== Peptidyl-prolyl cis-trans isomerase (ppiA), Helicobacter pylori ==

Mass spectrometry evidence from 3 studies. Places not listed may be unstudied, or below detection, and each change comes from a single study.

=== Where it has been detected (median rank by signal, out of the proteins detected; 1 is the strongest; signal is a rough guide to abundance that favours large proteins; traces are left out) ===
  cultured cells; rank 170 of 1100 (3 studies, 120 to 190)

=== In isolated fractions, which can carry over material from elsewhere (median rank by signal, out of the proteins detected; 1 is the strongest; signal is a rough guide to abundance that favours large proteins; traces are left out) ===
  cultured cells, shaving supernatant; rank 70 of 800 (1 study)

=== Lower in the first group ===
  trypsin shaving vs no trypsin, 10 min, unfixed cells — shaving supernatant of live Helicobacter pylori strain J99 cells — 2.4× (n=4)
  trypsin shaving vs no trypsin, 20 min, unfixed cells — shaving supernatant of live Helicobacter pylori strain J99 cells — 2.2× (n=4)
  trypsin shaving vs no trypsin, 30 min, unfixed cells — shaving supernatant of live Helicobacter pylori strain J99 cells — 2.7× (n=4)
  trypsin shaving vs no trypsin, 30 min, PFA-fixed cells — shaving supernatant of live Helicobacter pylori strain J99 cells — 1.7× (n=4)

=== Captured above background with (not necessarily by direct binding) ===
  Metro-P3 probe pull-down vs DMSO — avidin pull-downs of probe-labelled Helicobacter pylori 26695 cells — 2.1× (n=3)